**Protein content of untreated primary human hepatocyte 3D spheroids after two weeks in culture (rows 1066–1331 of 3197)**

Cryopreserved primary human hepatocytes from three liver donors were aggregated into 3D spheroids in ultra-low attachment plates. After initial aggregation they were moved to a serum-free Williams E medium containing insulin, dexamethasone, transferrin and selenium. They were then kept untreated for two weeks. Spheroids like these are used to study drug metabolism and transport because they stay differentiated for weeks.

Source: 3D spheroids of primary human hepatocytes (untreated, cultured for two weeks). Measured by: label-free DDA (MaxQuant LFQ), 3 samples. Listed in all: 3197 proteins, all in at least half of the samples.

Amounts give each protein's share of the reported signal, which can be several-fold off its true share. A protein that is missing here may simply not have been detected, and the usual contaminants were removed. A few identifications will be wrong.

| Gene | Description | Amount (ppm) | Seen in |
| --- | --- | --- | --- |
| CMAS | N-acylneuraminate cytidylyltransferase | 120 | 3/3 |
| HAL | Histidine ammonia-lyase | 120 | 3/3 |
| CYP2D6 | Cytochrome P450 2D6 | 120 | 3/3 |
| ILF2 | Interleukin enhancer-binding factor 2 | 120 | 3/3 |
| TOMM22 | Mitochondrial import receptor subunit TOM22 homolog | 120 | 3/3 |
| OGDHL | 2-oxoglutarate dehydrogenase-like, mitochondrial | 120 | 3/3 |
| THEM6 | Protein THEM6 | 120 | 3/3 |
| RPS10/RPS10P5 | Small ribosomal subunit protein eS10 | 120 | 3/3 |
| SDC1 | Syndecan-1 | 120 | 3/3 |
| PSMB8 | Proteasome subunit beta type-8 | 120 | 3/3 |
| ATAD3A | ATPase family AAA domain-containing protein 3A | 120 | 3/3 |
| PSMC1 | 26S proteasome regulatory subunit 4 | 120 | 3/3 |
| MIX23 | Protein MIX23 | 120 | 3/3 |
| USP5 | Ubiquitin carboxyl-terminal hydrolase 5 | 120 | 3/3 |
| SRSF6 | Serine/arginine-rich splicing factor 6 | 120 | 3/3 |
| GCAT | 2-amino-3-ketobutyrate coenzyme A ligase, mitochondrial | 120 | 3/3 |
| GLB1 | Beta-galactosidase | 120 | 3/3 |
| HIP1R | Huntingtin-interacting protein 1-related protein | 120 | 3/3 |
| PSMB7 | Proteasome subunit beta type-7 | 120 | 3/3 |
| PSMC2 | 26S proteasome regulatory subunit 7 | 120 | 3/3 |
| SH3BGRL3 | SH3 domain-binding glutamic acid-rich-like protein 3 | 120 | 3/3 |
| RAB13 | Ras-related protein Rab-13 | 120 | 3/3 |
| AGXT2 | Alanine--glyoxylate aminotransferase 2, mitochondrial | 120 | 3/3 |
| HEBP2 | Heme-binding protein 2 | 120 | 3/3 |
| A1CF | APOBEC1 complementation factor | 120 | 3/3 |
| HDHD5 | Haloacid dehalogenase-like hydrolase domain-containing 5 | 120 | 3/3 |
| FUBP1 | Far upstream element-binding protein 1 | 120 | 3/3 |
| SNU13 | NHP2-like protein 1 | 120 | 3/3 |
| CP | Ceruloplasmin | 120 | 3/3 |
| CTNNB1 | Catenin beta-1 | 120 | 3/3 |
| LTA4H | Leukotriene A-4 hydrolase | 120 | 3/3 |
| S100A11 | Protein S100-A11 | 120 | 3/3 |
| HNRNPA0 | Heterogeneous nuclear ribonucleoprotein A0 | 120 | 3/3 |
| MARCHF5 | E3 ubiquitin-protein ligase MARCHF5 | 120 | 3/3 |
| NSDHL | Sterol-4-alpha-carboxylate 3-dehydrogenase, decarboxylating | 120 | 3/3 |
| AIMP1 | Aminoacyl tRNA synthase complex-interacting multifunctional protein 1 | 120 | 3/3 |
| PCMT1 | Protein-L-isoaspartate(D-aspartate) O-methyltransferase | 120 | 3/3 |
| SERPING1 | Plasma protease C1 inhibitor | 120 | 3/3 |
| NSFL1C | NSFL1 cofactor p47 | 120 | 3/3 |
| NDUFA7 | NADH dehydrogenase [ubiquinone] 1 alpha subcomplex subunit 7 | 120 | 3/3 |
| PSMC5 | 26S proteasome regulatory subunit 8 | 120 | 3/3 |
| PMM2 | Phosphomannomutase 2 | 110 | 3/3 |
| VAT1 | Synaptic vesicle membrane protein VAT-1 homolog | 110 | 3/3 |
| TXN2 | Thioredoxin, mitochondrial | 110 | 3/3 |
| ALYREF | THO complex subunit 4 | 110 | 3/3 |
| SLC16A1 | Monocarboxylate transporter 1 | 110 | 3/3 |
| ILVBL | 2-hydroxyacyl-CoA lyase 2 | 110 | 3/3 |
| DSP | Desmoplakin | 110 | 3/3 |
| PTGES3 | Prostaglandin E synthase 3 | 110 | 3/3 |
| C9 | Complement component C9 | 110 | 3/3 |
| MTDH | Protein LYRIC | 110 | 3/3 |
| EFTUD2 | 116 kDa U5 small nuclear ribonucleoprotein component | 110 | 3/3 |
| EIF3I | Eukaryotic translation initiation factor 3 subunit I | 110 | 3/3 |
| COL6A1 | Collagen alpha-1(VI) chain | 110 | 3/3 |
| QARS1 | Glutamine--tRNA ligase | 110 | 3/3 |
| XPNPEP1 | Xaa-Pro aminopeptidase 1 | 110 | 3/3 |
| OCIAD2 | OCIA domain-containing protein 2 | 110 | 3/3 |
| FUOM | Fucose mutarotase | 110 | 3/3 |
| PACSIN2 | Protein kinase C and casein kinase substrate in neurons protein 2 | 110 | 3/3 |
| COL18A1 | Collagen alpha-1(XVIII) chain | 110 | 3/3 |
| KTN1 | Kinectin | 110 | 3/3 |
| CNOT1 | CCR4-NOT transcription complex subunit 1 | 110 | 3/3 |
| ACOT9 | Acyl-coenzyme A thioesterase 9, mitochondrial | 110 | 3/3 |
| PPP1CA | Serine/threonine-protein phosphatase PP1-alpha catalytic subunit | 110 | 3/3 |
| GLOD4 | Glyoxalase domain-containing protein 4 | 110 | 3/3 |
| GARS1 | Glycine--tRNA ligase | 110 | 3/3 |
| DAG1 | Dystroglycan 1 | 110 | 3/3 |
| OPA1 | Dynamin-like GTPase OPA1, mitochondrial | 110 | 3/3 |
| UBE2L3 | Ubiquitin-conjugating enzyme E2 L3 | 110 | 3/3 |
| SEPTIN9 | Septin-9 | 110 | 3/3 |
| HNRNPH2 | Heterogeneous nuclear ribonucleoprotein H2 | 110 | 3/3 |
| RARS1 | Arginine--tRNA ligase, cytoplasmic | 110 | 3/3 |
| PITRM1 | Presequence protease, mitochondrial | 110 | 3/3 |
| BCKDHB | 2-oxoisovalerate dehydrogenase subunit beta, mitochondrial | 110 | 3/3 |
| MCEE | Methylmalonyl-CoA epimerase, mitochondrial | 110 | 3/3 |
| TMEM33 | Transmembrane protein 33 | 110 | 3/3 |
| APOA5 | Apolipoprotein A-V | 110 | 3/3 |
| AFG3L2 | Mitochondrial inner membrane m-AAA protease component AFG3L2 | 110 | 3/3 |
| DNPEP | Aspartyl aminopeptidase | 110 | 3/3 |
| TPMT | Thiopurine S-methyltransferase | 110 | 3/3 |
| CAPZA2 | F-actin-capping protein subunit alpha-2 | 110 | 3/3 |
| ACP1 | Low molecular weight phosphotyrosine protein phosphatase | 110 | 3/3 |
| LMNB1 | Lamin-B1 | 110 | 3/3 |
| BZW1 | eIF5-mimic protein 2 | 110 | 3/3 |
| AMACR | Alpha-methylacyl-CoA racemase | 110 | 3/3 |
| CTH | Cystathionine gamma-lyase | 110 | 3/3 |
| ACADL | Long-chain specific acyl-CoA dehydrogenase, mitochondrial | 110 | 3/3 |
| VWA8 | von Willebrand factor A domain-containing protein 8 | 110 | 3/3 |
| ACTR1A | Alpha-centractin | 110 | 3/3 |
| ABHD10 | Palmitoyl-protein thioesterase ABHD10, mitochondrial | 110 | 3/3 |
| MIA3 | Transport and Golgi organization protein 1 homolog | 110 | 3/3 |
| CENPF | Centromere protein F | 110 | 3/3 |
| LRRC40 | Leucine-rich repeat-containing protein 40 | 110 | 3/3 |
| CYP4F11 | Cytochrome P450 4F11 | 100 | 3/3 |
| TARS1 | Threonine--tRNA ligase 1, cytoplasmic | 100 | 3/3 |
| CARHSP1 | Calcium-regulated heat-stable protein 1 | 100 | 3/3 |
| PSMD5 | 26S proteasome non-ATPase regulatory subunit 5 | 100 | 3/3 |
| ABCA6 | ATP-binding cassette sub-family A member 6 | 100 | 3/3 |
| CLPTM1 | Putative lipid scramblase CLPTM1 | 100 | 3/3 |
| A2M | Alpha-2-macroglobulin | 100 | 3/3 |
| CD99 | CD99 antigen | 100 | 3/3 |
| FKBP11 | Peptidyl-prolyl cis-trans isomerase FKBP11 | 100 | 3/3 |
| EIF3J | Eukaryotic translation initiation factor 3 subunit J | 100 | 3/3 |
| XYLB | Xylulose kinase | 100 | 3/3 |
| UBE2V1 | Ubiquitin-conjugating enzyme E2 variant 1 | 100 | 3/3 |
| SCFD1 | Sec1 family domain-containing protein 1 | 100 | 3/3 |
| COX20 | Cytochrome c oxidase assembly protein COX20, mitochondrial | 100 | 3/3 |
| EIF4E | Eukaryotic translation initiation factor 4E | 100 | 3/3 |
| HLA-C | HLA class I histocompatibility antigen, C alpha chain | 100 | 3/3 |
| AHCYL1 | S-adenosylhomocysteine hydrolase-like protein 1 | 100 | 3/3 |
| NDUFA13 | NADH dehydrogenase [ubiquinone] 1 alpha subcomplex subunit 13 | 100 | 3/3 |
| LGALS3 | Galectin-3 | 100 | 3/3 |
| PTRH2 | Peptidyl-tRNA hydrolase 2, mitochondrial | 100 | 3/3 |
| KMO | Kynurenine 3-monooxygenase | 100 | 3/3 |
| BID | BH3-interacting domain death agonist | 100 | 3/3 |
| IDH3B | Isocitrate dehydrogenase [NAD] subunit beta, mitochondrial | 100 | 3/3 |
| GALE | UDP-glucose 4-epimerase | 100 | 3/3 |
| DDX5 | Probable ATP-dependent RNA helicase DDX5 | 100 | 3/3 |
| HACL1 | 2-hydroxyacyl-CoA lyase 1 | 100 | 3/3 |
| NDUFV2 | NADH dehydrogenase [ubiquinone] flavoprotein 2, mitochondrial | 100 | 3/3 |
| RPL38 | Large ribosomal subunit protein eL38 | 100 | 3/3 |
| OLA1 | Obg-like ATPase 1 | 100 | 3/3 |
| PAK2 | Serine/threonine-protein kinase PAK 2 | 100 | 3/3 |
| CAST | Calpastatin | 100 | 3/3 |
| EIF3E | Eukaryotic translation initiation factor 3 subunit E | 100 | 3/3 |
| CEACAM1 | Cell adhesion molecule CEACAM1 | 100 | 3/3 |
| DUSP3 | Dual specificity protein phosphatase 3 | 100 | 3/3 |
| PRKDC | DNA-dependent protein kinase catalytic subunit | 99 | 3/3 |
| SDSL | Serine dehydratase-like | 99 | 3/3 |
| UCHL3 | Ubiquitin carboxyl-terminal hydrolase isozyme L3 | 99 | 3/3 |
| C4BPA | C4b-binding protein alpha chain | 99 | 3/3 |
| MBL2 | Mannose-binding protein C | 99 | 3/3 |
| TOR1AIP1 | Torsin-1A-interacting protein 1 | 99 | 3/3 |
| RDX | Radixin | 99 | 3/3 |
| BSG | Basigin | 99 | 3/3 |
| THNSL1 | Threonine synthase-like 1 | 98 | 3/3 |
| SCARB1 | Scavenger receptor class B member 1 | 98 | 3/3 |
| RAB18 | Ras-related protein Rab-18 | 98 | 3/3 |
| UGGT1 | UDP-glucose:glycoprotein glucosyltransferase 1 | 98 | 3/3 |
| STRAP | Serine-threonine kinase receptor-associated protein | 98 | 3/3 |
| BPNT1 | 3'(2'),5'-bisphosphate nucleotidase 1 | 98 | 3/3 |
| ACTR1B | Beta-centractin | 98 | 3/3 |
| BANF1 | Barrier-to-autointegration factor | 98 | 3/3 |
| MAIP1 | m-AAA protease-interacting protein 1, mitochondrial | 98 | 3/3 |
| IARS1 | Isoleucine--tRNA ligase, cytoplasmic | 98 | 3/3 |
| PITPNB | Phosphatidylinositol transfer protein beta isoform | 97 | 3/3 |
| GNAI2 | Guanine nucleotide-binding protein G(i) subunit alpha-2 | 97 | 3/3 |
| OTUB1 | Ubiquitin thioesterase OTUB1 | 97 | 3/3 |
| DYNLL2 | Dynein light chain 2, cytoplasmic | 97 | 3/3 |
| ARCN1 | Coatomer subunit delta | 96 | 3/3 |
| SRP9 | Signal recognition particle 9 kDa protein | 96 | 3/3 |
| NPEPPS | Puromycin-sensitive aminopeptidase | 96 | 3/3 |
| A1BG | Alpha-1B-glycoprotein | 96 | 3/3 |
| PSMB4 | Proteasome subunit beta type-4 | 96 | 3/3 |
| AP1B1 | AP-1 complex subunit beta-1 | 96 | 3/3 |
| ORM2 | Alpha-1-acid glycoprotein 2 | 96 | 3/3 |
| JUP | Junction plakoglobin | 96 | 3/3 |
| DNPH1 | 5-hydroxymethyl-dUMP N-hydrolase | 95 | 3/3 |
| TTC38 | Tetratricopeptide repeat protein 38 | 95 | 3/3 |
| SEPTIN2 | Septin-2 | 95 | 3/3 |
| MRPL12 | Large ribosomal subunit protein bL12m | 95 | 3/3 |
| CGN | Cingulin | 95 | 3/3 |
| SSB | Lupus La protein | 95 | 3/3 |
| TOMM40 | Mitochondrial import receptor subunit TOM40 homolog | 95 | 3/3 |
| GMPPB | Mannose-1-phosphate guanylyltransferase catalytic subunit beta | 95 | 3/3 |
| NARS1 | Asparagine--tRNA ligase, cytoplasmic | 95 | 3/3 |
| MYH10 | Myosin-10 | 95 | 3/3 |
| ABCE1 | ATP-binding cassette sub-family E member 1 | 95 | 3/3 |
| NLN | Neurolysin, mitochondrial | 94 | 3/3 |
| GPNMB | Transmembrane glycoprotein NMB | 94 | 2/3 |
| ARSA | Arylsulfatase A | 94 | 3/3 |
| PSMD14 | 26S proteasome non-ATPase regulatory subunit 14 | 94 | 3/3 |
| MATR3 | Matrin-3 | 94 | 3/3 |
| CNP | 2',3'-cyclic-nucleotide 3'-phosphodiesterase | 94 | 3/3 |
| ST6GAL1 | Beta-galactoside alpha-2,6-sialyltransferase 1 | 94 | 3/3 |
| KPNA1 | Importin subunit alpha-5 | 94 | 3/3 |
| AGPS | Alkyldihydroxyacetonephosphate synthase, peroxisomal | 94 | 3/3 |
| SQSTM1 | Sequestosome-1 | 94 | 3/3 |
| CLIC4 | Chloride intracellular channel protein 4 | 93 | 3/3 |
| ITGA1 | Integrin alpha-1 | 93 | 3/3 |
| SRPRA | Signal recognition particle receptor subunit alpha | 93 | 3/3 |
| NCLN | BOS complex subunit NCLN | 93 | 3/3 |
| CAPN2 | Calpain-2 catalytic subunit | 93 | 3/3 |
| NDUFA12 | NADH dehydrogenase [ubiquinone] 1 alpha subcomplex subunit 12 | 93 | 3/3 |
| ISG15 | Ubiquitin-like protein ISG15 | 93 | 3/3 |
| FKBP5 | Peptidyl-prolyl cis-trans isomerase FKBP5 | 93 | 3/3 |
| ACSF3 | Malonate--CoA ligase ACSF3, mitochondrial | 93 | 3/3 |
| NDUFS7 | NADH dehydrogenase [ubiquinone] iron-sulfur protein 7, mitochondrial | 92 | 3/3 |
| COPE | Coatomer subunit epsilon | 92 | 3/3 |
| GALT | Galactose-1-phosphate uridylyltransferase | 92 | 3/3 |
| CPOX | Oxygen-dependent coproporphyrinogen-III oxidase, mitochondrial | 92 | 3/3 |
| EEF1A2 | Elongation factor 1-alpha 2 | 92 | 3/3 |
| SEPTIN7 | Septin-7 | 92 | 3/3 |
| KATNAL2 | Katanin p60 ATPase-containing subunit A-like 2 | 92 | 3/3 |
| FLOT2 | Flotillin-2 | 92 | 3/3 |
| PSMD7 | 26S proteasome non-ATPase regulatory subunit 7 | 92 | 3/3 |
| SBDS | Ribosome maturation protein SBDS | 92 | 3/3 |
| NDUFA5 | NADH dehydrogenase [ubiquinone] 1 alpha subcomplex subunit 5 | 91 | 3/3 |
| PSMD12 | 26S proteasome non-ATPase regulatory subunit 12 | 91 | 3/3 |
| SFXN2 | Sideroflexin-2 | 91 | 3/3 |
| SEL1L | Protein sel-1 homolog 1 | 91 | 3/3 |
| PSMD13 | 26S proteasome non-ATPase regulatory subunit 13 | 91 | 3/3 |
| CDV3 | Protein CDV3 homolog | 90 | 3/3 |
| BTF3L4 | Transcription factor BTF3 homolog 4 | 90 | 3/3 |
| THOP1 | Thimet oligopeptidase | 90 | 3/3 |
| NDUFA2 | NADH dehydrogenase [ubiquinone] 1 alpha subcomplex subunit 2 | 90 | 3/3 |
| SIRT5 | NAD-dependent protein deacylase sirtuin-5, mitochondrial | 90 | 3/3 |
| CTTN | Src substrate cortactin | 90 | 3/3 |
| FBL | rRNA 2'-O-methyltransferase fibrillarin | 89 | 3/3 |
| NAXD | ATP-dependent (S)-NAD(P)H-hydrate dehydratase | 89 | 3/3 |
| SLC22A7 | Solute carrier family 22 member 7 | 89 | 3/3 |
| RPL28 | Large ribosomal subunit protein eL28 | 89 | 3/3 |
| C4A | Complement C4-A | 89 | 3/3 |
| CAND1 | Cullin-associated NEDD8-dissociated protein 1 | 89 | 3/3 |
| NFS1 | Cysteine desulfurase | 89 | 3/3 |
| FAM120A | Constitutive coactivator of PPAR-gamma-like protein 1 | 89 | 3/3 |
| GNMT | Glycine N-methyltransferase | 89 | 3/3 |
| BIN1 | Myc box-dependent-interacting protein 1 | 89 | 3/3 |
| PDHX | Pyruvate dehydrogenase protein X component, mitochondrial | 89 | 3/3 |
| PSMB3 | Proteasome subunit beta type-3 | 89 | 3/3 |
| FN3K | Fructosamine-3-kinase | 88 | 3/3 |
| LRRC47 | Leucine-rich repeat-containing protein 47 | 88 | 3/3 |
| PMVK | Phosphomevalonate kinase | 88 | 3/3 |
| TBL2 | Transducin beta-like protein 2 | 88 | 3/3 |
| PRKAA1 | 5'-AMP-activated protein kinase catalytic subunit alpha-1 | 88 | 3/3 |
| PDXDC1 | Pyridoxal-dependent decarboxylase domain-containing protein 1 | 88 | 3/3 |
| SFXN5 | Sideroflexin-5 | 88 | 3/3 |
| EIF4A3 | Eukaryotic initiation factor 4A-III | 87 | 3/3 |
| LARS1 | Leucine--tRNA ligase, cytoplasmic | 87 | 3/3 |
| DNM2 | Dynamin-2 | 87 | 3/3 |
| EHD4 | EH domain-containing protein 4 | 87 | 3/3 |
| NDUFV1 | NADH dehydrogenase [ubiquinone] flavoprotein 1, mitochondrial | 87 | 3/3 |
| TRA2B | Transformer-2 protein homolog beta | 87 | 3/3 |
| RAB21 | Ras-related protein Rab-21 | 87 | 3/3 |
| RANBP1 | Ran-specific GTPase-activating protein | 86 | 3/3 |
| TTN | Titin | 86 | 3/3 |
| CDC37 | Hsp90 co-chaperone Cdc37 | 86 | 3/3 |
| MTPN | Myotrophin | 86 | 3/3 |
| SLC25A6 | ADP/ATP translocase 3 | 86 | 3/3 |
| TRIM25 | E3 ubiquitin/ISG15 ligase TRIM25 | 86 | 3/3 |
| COASY | Bifunctional coenzyme A synthase | 86 | 3/3 |
| ALG5 | Dolichyl-phosphate beta-glucosyltransferase | 86 | 3/3 |
| COPZ1 | Coatomer subunit zeta-1 | 86 | 3/3 |
| SEPTIN11 | Septin-11 | 86 | 3/3 |
| MACROH2A1 | Core histone macro-H2A.1 | 86 | 3/3 |
| NDUFS2 | NADH dehydrogenase [ubiquinone] iron-sulfur protein 2, mitochondrial | 85 | 3/3 |
| ALG2 | Alpha-1,3/1,6-mannosyltransferase ALG2 | 85 | 3/3 |
| MARS1 | Methionine--tRNA ligase, cytoplasmic | 85 | 3/3 |
| H2AZ2/H2AZ1 | Histone H2A.V | 85 | 3/3 |
| PPP1CB | Serine/threonine-protein phosphatase PP1-beta catalytic subunit | 85 | 3/3 |
| DDX6 | Probable ATP-dependent RNA helicase DDX6 | 85 | 3/3 |
| FAF2 | FAS-associated factor 2 | 85 | 3/3 |
| SRP14 | Signal recognition particle 14 kDa protein | 85 | 3/3 |
| HNRNPH3 | Heterogeneous nuclear ribonucleoprotein H3 | 85 | 3/3 |
| ADHFE1 | Hydroxyacid-oxoacid transhydrogenase, mitochondrial | 85 | 3/3 |
| ARF5 | ADP-ribosylation factor 5 | 85 | 3/3 |
| STAT1 | Signal transducer and activator of transcription 1-alpha/beta | 85 | 3/3 |
| PSMC6 | 26S proteasome regulatory subunit 10B | 84 | 3/3 |
| TMPO | Lamina-associated polypeptide 2, isoforms beta/gamma | 84 | 3/3 |
| SRP72 | Signal recognition particle subunit SRP72 | 84 | 3/3 |
| CFH | Complement factor H | 84 | 3/3 |
| S100A13 | Protein S100-A13 | 84 | 3/3 |
| ACACB | Acetyl-CoA carboxylase 2 | 84 | 3/3 |
| HP1BP3 | Heterochromatin protein 1-binding protein 3 | 84 | 3/3 |
| PNP | Purine nucleoside phosphorylase | 84 | 3/3 |
| LYPLA2 | Acyl-protein thioesterase 2 | 84 | 3/3 |